Title: Parafibromin (Cdc73) in Rattus norvegicus

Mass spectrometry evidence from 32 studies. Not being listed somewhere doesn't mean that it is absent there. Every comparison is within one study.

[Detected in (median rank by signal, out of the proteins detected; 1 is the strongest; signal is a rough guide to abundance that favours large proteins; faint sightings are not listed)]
  R28 cells; rank 580 of 4200 (1 study)
  heart primordium; rank 890 of 7200 (1 study)
  primitive heart tube; rank 1000 of 7100 (1 study)
  INS-1 832/13 cells; rank 850 of 3200 (1 study)
  INS-1 cells; rank 1400 of 5000 (1 study)
  INS-1E cells; rank 2200 of 10000 (1 study)
  astrocytes; rank 1900 of 3700 (1 study)
  ovary; rank 1500 of 2300 (1 study)
  spinal cord; rank 2500 of 6000 (2 studies, 1700 to 3300)
  thymus; rank 2100 of 3800 (1 study)
  PC12 cells; rank 2100 of 3700 (2 studies, 1700 to 2500)
  atrial cardiomyocytes; rank 2300 of 4400 (1 study)
  RCS cells; rank 2000 of 3400 (1 study)
  spleen; rank 1800 of 2600 (1 study)
  Sertoli cells; rank 2400 of 4400 (1 study)
  liver; rank 2700 of 5200 (2 studies, 1500 to 3900)
  cardiomyocytes; rank 2900 of 5500 (1 study)
  neurointermediate lobe of pituitary; rank 3400 of 7400 (2 studies, 2500 to 4300)
  prostate; rank 2500 of 3900 (1 study)
  NR8383 cells; rank 3100 of 6000 (1 study)
  bone marrow mesenchymal stromal cells; rank 3500 of 7300 (1 study)
  spermatids; rank 2700 of 4200 (1 study)
  spermatocytes; rank 2800 of 4300 (1 study)
  testis; rank 3300 of 5600 (1 study)
  kidney; rank 4000 of 7600 (2 studies, 3500 to 4600)
  kidney tubules; rank 3600 of 5900 (1 study)
  heart; rank 3900 of 6500 (2 studies, 3400 to 4400)
  right atrium; rank 3800 of 5700 (1 study)
  cultured neuronal cells; rank 4000 of 6300 (1 study)
  left ventricle; rank 3800 of 5400 (1 study)
  frontal cortex; rank 4300 of 6700 (1 study)

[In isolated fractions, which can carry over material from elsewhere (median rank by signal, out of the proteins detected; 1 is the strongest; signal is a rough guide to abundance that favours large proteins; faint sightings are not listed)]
  INS-1E cells, nucleus; rank 670 of 9300 (1 study)
  INS-1E cells, membranes; rank 1200 of 9300 (1 study)
  NCI-H358 cells in decellularized lung scaffold, extracellular matrix extract (Homo sapiens with Rattus norvegicus); rank 790 of 3000 (1 study)

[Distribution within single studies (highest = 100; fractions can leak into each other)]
  fractions of INS-1E cells: nucleus 100, membranes 31, whole 15, cytoplasm 2

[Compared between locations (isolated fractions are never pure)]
  Rattus norvegicus INS-1E cells; cytoplasm vs total lysate: 11× lower (n=3)
  Rattus norvegicus INS-1E cells; membrane fraction vs total lysate: 1.7× higher (n=3)
  Rattus norvegicus INS-1E cells; nucleus vs total lysate: 6.5× higher (n=3)